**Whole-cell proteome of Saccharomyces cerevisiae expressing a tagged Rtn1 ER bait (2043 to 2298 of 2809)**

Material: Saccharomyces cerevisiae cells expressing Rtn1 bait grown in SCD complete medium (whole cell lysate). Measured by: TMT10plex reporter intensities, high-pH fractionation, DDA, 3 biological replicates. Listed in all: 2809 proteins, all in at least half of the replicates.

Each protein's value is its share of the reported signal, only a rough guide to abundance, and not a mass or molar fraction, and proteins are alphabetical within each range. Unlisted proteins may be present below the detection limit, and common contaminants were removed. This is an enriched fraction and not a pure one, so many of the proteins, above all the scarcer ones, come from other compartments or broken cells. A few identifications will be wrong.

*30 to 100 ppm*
Aminodeoxychorismate synthase (ABZ1) [P37254]: usual location: cytoplasm; ATPase expression protein 2, mitochondrial (AEP2) [P22136]: usual location: mitochondrion; General amino acid permease AGP2 (AGP2) [P38090]: usual location: membrane; Altered inheritance of mitochondria protein 18, mitochondrial (AIM18) [P38884]: usual location: mitochondrion; Altered inheritance of mitochondria protein 6 (AIM6) [Q07716]; Probable palmitoyltransferase AKR2 (AKR2) [Q12013]: usual location: membrane; Arrestin-related trafficking adapter 3 (ALY2) [P47029]: usual location: cytoplasm; AP-2 complex subunit sigma (APS2) [Q00381]: usual location: cell membrane and membrane; Actin-like protein ARP6 (ARP6) [Q12509]: usual location: cytoplasm and nucleus; Arginyl-tRNA--protein transferase 1 (ATE1) [P16639]: usual location: cytoplasm; Alcohol O-acetyltransferase 1 (ATF1) [P40353]: usual location: lipid droplet and endoplasmic reticulum; Autophagy-related protein 17 (ATG17) [Q06410]: usual location: cytoplasm and preautophagosomal structure membrane; Sterol 3-beta-glucosyltransferase (ATG26) [Q06321]: usual location: cytoplasm and membrane; Autophagy-related protein 8 (ATG8) [P38182]: usual location: cytoplasmic vesicle and cvt vesicle membrane.
Axial budding pattern protein 2 (AXL2) [P38928]: usual location: cell membrane; GTPase-GDP dissociation stimulator BEM4 (BEM4) [P39011]: usual location: nucleus and cytoplasm; 25S rRNA (uridine(2843)-N(3))-methyltransferase (BMT6) [Q12291]: usual location: cytoplasm and nucleus; Biotin--protein ligase (BPL1) [P48445]: usual location: cytoplasm; Transcription factor IIIB 70 kDa subunit (BRF1) [P29056]: usual location: nucleus; CCR4-NOT transcriptional complex subunit CAF120 (CAF120) [P53836]: usual location: cytoplasm and nucleus; Serine/threonine-protein kinase CAK1 (CAK1) [P43568]; F-actin-capping protein subunit alpha (CAP1) [P28495]: usual location: cytoplasm and cytoskeleton; F-actin-capping protein subunit beta (CAP2) [P13517]: usual location: cytoplasm and cytoskeleton; Serine/threonine-protein kinase CBK1 (CBK1) [P53894]; Calcium-channel protein CCH1 (CCH1) [P50077]: usual location: cell membrane; Superoxide dismutase 1 copper chaperone (CCS1) [P40202]: usual location: cytoplasm and mitochondrion; Anaphase-promoting complex subunit CDC16 (CDC16) [P09798]: usual location: nucleus; Cell division control protein 45 (CDC45) [Q08032]: usual location: nucleus.
Pre-mRNA-splicing factor CLF1 (CLF1) [Q12309]: usual location: nucleus; Conserved oligomeric Golgi complex subunit 4 (COG4) [Q06096]: usual location: Golgi; Homeostatic regulator of DAG (CRM2) [Q12275]: usual location: vacuole and mitochondrion; Calcium permeable stress-gated cation channel 1 (CSC1) [Q06538]: usual location: membrane; Mannosyl phosphorylinositol ceramide synthase regulatory protein CSG2 (CSG2) [P35206]: usual location: endoplasmic reticulum; Coupling of ubiquitin conjugation to ER degradation protein 1 (CUE1) [P38428]: usual location: endoplasmic reticulum; Cytochrome c1, heme protein, mitochondrial (CYT1) [P07143]: usual location: mitochondrion; DASH complex subunit DAD3 (DAD3) [P69850]: usual location: nucleus and cytoplasm; Transcriptional activator protein DAL81 (DAL81) [P21657]: usual location: nucleus; DOCK-like protein 1 (DCK1) [Q06409]: usual location: cytoplasm and mitochondrion; DNA damage-inducible protein 1 (DDI1) [P40087]: usual location: cytoplasm and cell membrane; Transcriptional regulatory protein DEP1 (DEP1) [P31385]: usual location: cytoplasm and nucleus; D-2-hydroxyglutarate--pyruvate transhydrogenase DLD2 (DLD2) [P46681]: usual location: mitochondrion; DNA replication ATP-dependent helicase/nuclease DNA2 (DNA2) [P38859]: usual location: nucleus and chromosome.
Histone-lysine N-methyltransferase, H3 lysine-79 specific (DOT1) [Q04089]: usual location: nucleus; 2-(3-amino-3-carboxypropyl)histidine synthase subunit 2 (DPH2) [P32461]: usual location: cytoplasm; Protein transport protein DSL1 (DSL1) [P53847]: usual location: endoplasmic reticulum; DNA damage response protein kinase DUN1 (DUN1) [P39009]: usual location: nucleus; Chromatin modification-related protein EAF1 (EAF1) [Q06337]: usual location: nucleus; SRP-independent targeting protein 2 (ENV10) [Q99382]: usual location: endoplasmic reticulum; Ergosterol biosynthesis protein 29 (ERG29) [P40207]: usual location: endoplasmic reticulum; Protein ERP1 (ERP1) [Q05359]: usual location: endoplasmic reticulum; 5-formyltetrahydrofolate cyclo-ligase (FAU1) [P40099]: usual location: mitochondrion; Low-affinity Fe(2+) transport protein (FET4) [P40988]: usual location: membrane; Pre-mRNA polyadenylation factor FIP1 (FIP1) [P45976]: usual location: nucleus; Flavin carrier protein 1 (FLC1) [Q08967]: usual location: endoplasmic reticulum; Protein adenylyltransferase SelO, mitochondrial (FMP40) [Q08968]: usual location: mitochondrion; DNA replication fork-blocking protein FOB1 (FOB1) [O13329]: usual location: nucleus and nucleolus.
Iron transporter FTH1 (FTH1) [P38310]: usual location: vacuole; Mitofusin FZO1 (FZO1) [P38297]: usual location: mitochondrion; Glycerol 2-dehydrogenase (NADP(+)) (GCY1) [P14065]: usual location: cytoplasm; Rab GDP-dissociation inhibitor (GDI1) [P39958]: usual location: cytoplasm; Golgi SNAP receptor complex member 1 (GOS1) [P38736]: usual location: Golgi; G protein-coupled receptor GPR1 (GPR1) [Q12361]: usual location: cell membrane; Monothiol glutaredoxin-3 (GRX3) [Q03835]; Membrane-bound O-acyltransferase GUP1 (GUP1) [P53154]: usual location: cell membrane and endoplasmic reticulum; Transcriptional activator HAA1 (HAA1) [Q12753]: usual location: nucleus; Uroporphyrinogen-III synthase (HEM4) [P06174]; Histidine permease (HIP1) [P06775]: usual location: membrane; Class E vacuolar protein-sorting machinery protein HSE1 (HSE1) [P38753]: usual location: endosome membrane; Probable serine/threonine-protein kinase HSL1 (HSL1) [P34244]: usual location: bud neck; High-affinity glucose transporter HXT2 (HXT2) [P23585]: usual location: membrane.
IME2-dependent-signaling protein (IDS2) [P46958]; Inner membrane assembly complex subunit 22 (INA22) [P40576]: usual location: mitochondrion; Pre-mRNA-splicing factor ISY1 (ISY1) [P21374]: usual location: cytoplasm and nucleus; Myo-inositol transporter 1 (ITR1) [P30605]: usual location: cell membrane; Protein JSN1 (JSN1) [P47135]; Importin subunit beta-5 (KAP114) [P53067]: usual location: cytoplasm and nucleus; Importin beta-like protein KAP120 (KAP120) [Q02932]: usual location: cytoplasm and nucleus; Kexin (KEX2) [P13134]: usual location: Golgi; Kinesin-like protein KIP2 (KIP2) [P28743]: usual location: cytoplasm and cytoskeleton; Beta-glucan synthesis-associated protein KRE6 (KRE6) [P32486]: usual location: Golgi; Probable mannosyltransferase KTR3 (KTR3) [P38130]: usual location: membrane; Lysophosphatidic acid:oleoyl-CoA acyltransferase 1 (LOA1) [Q06508]: usual location: lipid droplet and endoplasmic reticulum; Rho-GTPase-activating protein LRG1 (LRG1) [P35688]: usual location: cytoplasm and bud; Phospholipid:diacylglycerol acyltransferase (LRO1) [P40345]: usual location: endoplasmic reticulum and nucleus.
Protein LSM12 (LSM12) [P38828]: usual location: cytoplasm and nucleus; Protein LSO2 (LSO2) [Q3E772]: usual location: nucleus and cytoplasm; Saccharopine dehydrogenase [NAD(+), L-lysine-forming] (LYS1) [P38998]: usual location: peroxisome; DNA replication licensing factor MCM7 (MCM7) [P38132]: usual location: cytoplasm and nucleus; ATP-dependent permease MDL1, mitochondrial (MDL1) [P33310]: usual location: mitochondrion; Mediator of RNA polymerase II transcription subunit 4 (MED4) [Q12343]: usual location: nucleus; Ribosome-releasing factor 2, mitochondrial (MEF2) [P39677]: usual location: mitochondrion; Homoserine O-acetyltransferase (MET2) [P08465]: usual location: cytoplasm; S-methyl-5'-thioadenosine phosphorylase (MEU1) [Q07938]: usual location: cytoplasm and nucleus; MICOS complex subunit MIC12 (MIC12) [P38341]: usual location: mitochondrion; DNA polymerase gamma (MIP1) [P15801]: usual location: mitochondrion; Mitochondrial phosphate carrier protein (MIR1) [P23641]: usual location: mitochondrion; Probable alpha-1,6-mannosyltransferase MNN10 (MNN10) [P50108]: usual location: endoplasmic reticulum and Golgi; Manganese resistance protein MNR2 (MNR2) [P35724]: usual location: membrane.
Endoplasmic reticulum mannosyl-oligosaccharide 1,2-alpha-mannosidase (MNS1) [P32906]: usual location: endoplasmic reticulum; Mediator of replication checkpoint protein 1 (MRC1) [P25588]: usual location: nucleus; Protein MRH1 (MRH1) [Q12117]: usual location: cell membrane and mitochondrion; Large ribosomal subunit protein uL13m (MRPL23) [Q12487]: usual location: mitochondrion; Large ribosomal subunit protein mL60 (MRPL31) [P14063]: usual location: mitochondrion; Large ribosomal subunit protein uL14m (MRPL38) [P35996]: usual location: mitochondrion; Small ribosomal subunit protein uS11m (MRPS18) [P42847]: usual location: mitochondrion; Small ribosomal subunit protein uS15m (MRPS28) [P21771]: usual location: mitochondrion; Small ribosomal subunit protein uS5m (MRPS5) [P33759]: usual location: mitochondrion; Mitochondrial RNA-splicing protein MRS1 (MRS1) [P07266]: usual location: mitochondrion; MIOREX complex component 12 (MRX12) [P47084]: usual location: mitochondrion; Maintenance of telomere capping protein 2 (MTC2) [P34246]; Maintenance of telomere capping protein 4 (MTC4) [P38335]: usual location: membrane and cytoplasm; Maintenance of telomere capping protein 5 (MTC5) [Q03897]: usual location: vacuole.
Splicing factor MUD2 (MUD2) [P36084]; Protein MUK1 (MUK1) [Q02866]: usual location: cytoplasm; Leucine--tRNA ligase, mitochondrial (NAM2) [P11325]: usual location: mitochondrion; Small ribosomal subunit protein uS4m (NAM9) [P27929]: usual location: mitochondrion; Cytosolic Fe-S cluster assembly factor NBP35 (NBP35) [P52920]: usual location: cytoplasm and nucleus; Non-classical export protein 2 (NCE102) [Q12207]: usual location: cell membrane; Kinetochore-associated protein NNF1 (NNF1) [P47149]: usual location: nucleus and chromosome; NAD(P)H-hydrate epimerase (NNR1) [P40165]: usual location: cytoplasm and mitochondrion; ATP-dependent (S)-NAD(P)H-hydrate dehydratase (NNR2) [P36059]: usual location: cytoplasm; Nuclear rim protein 1 (NUR1) [Q12066]: usual location: nucleus; Vacuolar v-SNARE NYV1 (NYV1) [Q12255]: usual location: vacuole; Mitochondrial oxaloacetate transport protein (OAC1) [P32332]: usual location: mitochondrion; Initiation-specific alpha-1,6-mannosyltransferase (OCH1) [P31755]: usual location: endoplasmic reticulum and Golgi; Mitochondrial intermediate peptidase (OCT1) [P35999]: usual location: mitochondrion.
Mitochondrial 2-oxodicarboxylate carrier 2 (ODC2) [Q99297]: usual location: mitochondrion; Oligopeptide transporter 1 (OPT1) [P40897]: usual location: cell membrane; Protein OPY2 (OPY2) [Q06810]: usual location: cell membrane and vacuole; Origin recognition complex subunit 3 (ORC3) [P54790]: usual location: nucleus; Origin recognition complex subunit 5 (ORC5) [P50874]: usual location: nucleus; Mitochondrial import inner membrane translocase subunit TIM14 (PAM18) [Q07914]: usual location: mitochondrion; Rhomboid protein 1, mitochondrial (PCP1) [P53259]: usual location: mitochondrion; ATP-dependent permease PDR15 (PDR15) [Q04182]: usual location: membrane; Syntaxin PEP12 (PEP12) [P32854]: usual location: membrane; Pore and endoplasmic reticulum protein of 33 kDa (PER33) [Q12144]: usual location: endoplasmic reticulum and nucleus; Protein PET54 (PET54) [P10834]: usual location: mitochondrion; Peroxisomal ATPase PEX6 (PEX6) [P33760]: usual location: cytoplasm and cytosol; ATP-dependent DNA helicase PIF1 (PIF1) [P07271]: usual location: nucleus and nucleolus; Serine/threonine-protein kinase PKH1 (PKH1) [Q03407].
Lysophospholipase 1 (PLB1) [P39105]: usual location: cell membrane; Lysophospholipase 2 (PLB2) [Q03674]: usual location: secreted and cell wall; Protein PNS1 (PNS1) [Q12412]: usual location: cell membrane; DNA polymerase delta catalytic subunit (POL3) [P15436]: usual location: nucleus; tRNA wybutosine-synthesizing protein 4 (PPM2) [Q08282]: usual location: cytoplasm and mitochondrion; Polyphosphatase (PPX1) [P38698]; Serine/threonine-protein phosphatase PP-Z2 (PPZ2) [P33329]; Proteasome subunit beta type-4 (PRE1) [P22141]: usual location: cytoplasm and nucleus; DNA primase large subunit (PRI2) [P20457]; Actin-regulating kinase PRK1 (PRK1) [P40494]: usual location: cytoplasm and cytoskeleton; Pre-mRNA-processing factor 39 (PRP39) [P39682]: usual location: nucleus; U1 small nuclear ribonucleoprotein component PRP42 (PRP42) [Q03776]: usual location: nucleus; Protein PSP1 (PSP1) [P50896]: usual location: cytoplasm and mitochondrion; Cytochrome b-c1 complex subunit 7, mitochondrial (QCR7) [P00128]: usual location: mitochondrion.
Quinidine resistance protein 2 (QDR2) [P40474]: usual location: cell membrane; DNA repair protein RAD1 (RAD1) [P06777]: usual location: nucleus; DNA repair protein RAD51 (RAD51) [P25454]: usual location: nucleus and chromosome; DNA repair and recombination protein RAD52 (RAD52) [P06778]: usual location: nucleus; Bud site selection protein RAX1 (RAX1) [Q08760]: usual location: cell membrane and bud neck; Rhomboid-type serine protease 2 (RBD2) [Q12270]: usual location: Golgi; Respiratory supercomplex factor 2, mitochondrial (RCF2) [P53721]: usual location: mitochondrion; Transcriptional regulatory protein RCO1 (RCO1) [Q04779]: usual location: nucleus; Thiosulfate sulfurtransferase RDL2, mitochondrial (RDL2) [Q08742]: usual location: mitochondrion; RNA end formation protein 2 (REF2) [P42073]: usual location: nucleus; Protein RER1 (RER1) [P25560]: usual location: Golgi; Dehydrodolichyl diphosphate synthase complex subunit RER2 (RER2) [P35196]: usual location: endoplasmic reticulum; Coatomer subunit zeta (RET3) [P53600]: usual location: cytoplasm and Golgi; RHO GTPase-activating protein RGD1 (RGD1) [P38339]: usual location: cytoplasm.
Sporulation protein RMD1 (RMD1) [Q03441]: usual location: cytoplasm; Sporulation protein RMD8 (RMD8) [P43620]: usual location: membrane; mRNA 3'-end-processing protein RNA14 (RNA14) [P25298]: usual location: nucleus and cytoplasm; DNA-directed RNA polymerase III subunit RPC9 (RPC17) [P47076]: usual location: nucleus; Large ribosomal subunit protein eL29 (RPL29) [P05747]: usual location: cytoplasm; Small ribosomal subunit protein uS4B (RPS9B) [P05755]: usual location: cytoplasm and nucleus; ATP-dependent DNA helicase RRM3 (RRM3) [P38766]: usual location: nucleus and chromosome; Restriction of telomere capping protein 3 (RTC3) [P38804]: usual location: cytoplasm and nucleus; Histone chaperone RTT106 (RTT106) [P40161]: usual location: nucleus and chromosome; S-adenosylmethionine permease SAM3 (SAM3) [Q08986]: usual location: membrane and endoplasmic reticulum; Sorting assembly machinery 35 kDa subunit (SAM35) [P14693]: usual location: mitochondrion; Sorting assembly machinery 50 kDa subunit (SAM50) [P53969]: usual location: mitochondrion; Protein SAN1 (SAN1) [P22470]; Protein SAP1 (SAP1) [P39955].
SIT4-associating protein SAP185 (SAP185) [P40856]; Probable family 17 glucosidase SCW11 (SCW11) [P53189]: usual location: secreted and cell wall; Suppressor of disruption of TFIIS (SDT1) [P53078]; Exocyst complex component SEC10 (SEC10) [Q06245]; Signal peptidase complex catalytic subunit SEC11 (SEC11) [P15367]: usual location: endoplasmic reticulum; tRNA-splicing endonuclease subunit SEN54 (SEN54) [Q02825]: usual location: nucleus and endomembrane system; D-3-phosphoglycerate dehydrogenase 1 (SER3) [P40054]; Phosphopantothenoylcysteine decarboxylase subunit SIS2 (SIS2) [P36024]: usual location: nucleus and cytoplasm; Uncharacterized protein SLP1 (SLP1) [Q12232]: usual location: endoplasmic reticulum; 66 kDa U4/U6.U5 small nuclear ribonucleoprotein component (SNU66) [Q12420]: usual location: nucleus; Protein SPP41 (SPP41) [P38904]: usual location: nucleus; SAGA complex subunit SPT8 (SPT8) [P38915]: usual location: nucleus; Inner nuclear membrane protein SRC1 (SRC1) [Q03707]: usual location: nucleus; Protein SSH4 (SSH4) [P32343]: usual location: vacuole and endosome membrane.
MAP kinase kinase kinase SSK2 (SSK2) [P53599]; General transcription and DNA repair factor IIH subunit SSL1 (SSL1) [Q04673]: usual location: nucleus; Protein SSO2 (SSO2) [P39926]: usual location: membrane; Protein STB6 (STB6) [P36085]; Serine/threonine-protein kinase STE11 (STE11) [P23561]; Alpha-factor-transporting ATPase (STE6) [P12866]: usual location: membrane; Cystathionine gamma-synthase (STR2) [P47164]: usual location: cytoplasm and nucleus; Eukaryotic translation initiation factor eIF-1 (SUI1) [P32911]; Helicase SWR1 (SWR1) [Q05471]: usual location: nucleus; Pre-mRNA-splicing factor SYF2 (SYF2) [P53277]: usual location: nucleus; Cell division cycle protein CDT1 (TAH11) [P47112]: usual location: cytoplasm and nucleus; Putative oxidoreductase TDA3 (TDA3) [P38758]: usual location: cytoplasm and late endosome; General transcription and DNA repair factor IIH subunit TFB2 (TFB2) [Q02939]: usual location: nucleus; Mitochondrial import inner membrane translocase subunit TIM18 (TIM18) [Q08749]: usual location: mitochondrion.
Transketolase 2 (TKL2) [P33315]; Protein TMA23 (TMA23) [Q03525]: usual location: nucleus and nucleolus; AN1-type zinc finger protein TMC1 (TMC1) [Q08422]: usual location: nucleus; Serine/threonine-protein kinase TOR2 (TOR2) [P32600]: usual location: cell membrane and vacuole; Uncharacterized membrane protein TOS7 (TOS7) [Q08157]: usual location: vacuole and cell membrane; Polyamine transporter 4 (TPO4) [Q12256]: usual location: cell membrane; tRNA 2'-phosphotransferase (TPT1) [Q12272]; Putative zinc metalloprotease TRE2 (TRE2) [Q08693]: usual location: membrane; Protein TRI1 (TRI1) [Q05024]: usual location: cytoplasm and nucleus; tRNA (guanine-N(7)-)-methyltransferase non-catalytic subunit TRM82 (TRM82) [Q03774]: usual location: nucleus; Trafficking protein particle complex subunit 31 (TRS31) [Q03337]: usual location: Golgi and endoplasmic reticulum; Thioredoxin-3, mitochondrial (TRX3) [P25372]: usual location: mitochondrion; Golgi apparatus membrane protein TVP38 (TVP38) [P36164]: usual location: Golgi; tRNA wybutosine-synthesizing protein 3 (TYW3) [P53177].
Ubiquitin carboxyl-terminal hydrolase 13 (UBP13) [P38187]; Uracil catabolism protein 2 (URC2) [Q04411]: usual location: cytoplasm and nucleus; U1 SNP1-associating protein 1 (USA1) [Q03714]: usual location: endoplasmic reticulum; NAD(+) kinase (UTR1) [P21373]; Syntaxin VAM3 (VAM3) [Q12241]: usual location: vacuole; Vacuolar morphogenesis protein 7 (VAM7) [P32912]: usual location: vacuole; Protein virilizer (VIR1) [P53185]: usual location: cytoplasm and nucleus; Vacuolar protein sorting-associated protein 3 (VPS3) [P23643]: usual location: cytoplasm; Vacuolar protein sorting-associated protein 52 (VPS52) [P39904]: usual location: Golgi and endosome membrane; Vacuolar protein sorting-associated protein 8 (VPS8) [P39702]: usual location: Golgi; Vacuolar transporter chaperone complex subunit 1 (VTC1) [P40046]: usual location: vacuole and cytoplasm; Cell wall integrity and stress response component 2 (WSC2) [P53832]: usual location: cell membrane; AP-1-like transcription factor YAP3 (YAP3) [P38749]: usual location: cytoplasm and nucleus; Major facilitator superfamily domain-containing protein YCR023C (YCR023C) [P25351]: usual location: membrane.
Uncharacterized ABC transporter ATP-binding protein YDR061W (YDR061W) [Q12298]: usual location: mitochondrion; Sterol esterase 2 (YEH2) [Q07950]: usual location: cell membrane; Uncharacterized protein YGL082W (YGL082W) [P53155]: usual location: cytoplasm and nucleus; Uncharacterized protein YGL108C (YGL108C) [P53139]: usual location: cytoplasm and cytosol; Uncharacterized membrane protein YGR026W (YGR026W) [P53217]: usual location: cell membrane; PUP1 protein homolog (YIL077C) [P40508]: usual location: mitochondrion; LOG family protein YJL055W (YJL055W) [P47044]; Uncharacterized transporter YJL193W (YJL193W) [P39542]: usual location: membrane; FAS1 domain-containing protein YLR001C (YLR001C) [Q07895]: usual location: vacuole; Carrier protein YMC2, mitochondrial (YMC2) [P38087]: usual location: mitochondrion; Uncharacterized protein YMR160W (YMR160W) [Q03823]; Uncharacterized transporter YNL095C (YNL095C) [P53932]: usual location: membrane; UPF0651 protein YPL107W, mitochondrial (YPL107W) [Q02873]: usual location: mitochondrion; Zinc finger protein YPR022C (YPR022C) [Q12139]: usual location: cytoplasm and nucleus.
Uncharacterized mitochondrial outer membrane protein YPR098C (YPR098C) [Q06089]: usual location: mitochondrion; GTP-binding protein YPT32/YPT11 (YPT32) [P51996]: usual location: Golgi; Zinc-responsive transcriptional regulator ZAP1 (ZAP1) [P47043]: usual location: nucleus; Zinc-regulated GTPase metalloprotein activator 1 (ZNG1) [P53729].